## Tb927.9.11050 – 4E-interacting protein, putative in Trypanosoma brucei

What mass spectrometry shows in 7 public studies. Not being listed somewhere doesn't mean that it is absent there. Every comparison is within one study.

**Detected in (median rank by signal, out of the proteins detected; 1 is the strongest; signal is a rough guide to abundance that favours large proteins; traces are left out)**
* bloodstream form | rank 580 of 3900 (1 study)
* cultured cells | rank 1300 of 3700 (4 studies, 720 to 1600)

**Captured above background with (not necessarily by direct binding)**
* PABP1-TurboID pull-down vs untagged wild-type control [streptavidin pull-downs of biotinylated proteins from Trypanosoma brucei bloodstream-form cells]: quantified only in PABP1 bait (n=3)
* ALPH1-TurboID (endogenous) vs parental cells without TurboID [streptavidin pull-downs from procyclic Trypanosoma brucei cells]: quantified only in ALPH1 endogenous (n=2)
* CMGC kinase-TurboID vs parental cells without TurboID [streptavidin pull-downs from procyclic Trypanosoma brucei cells]: quantified only in CMGC kinase bait (n=3)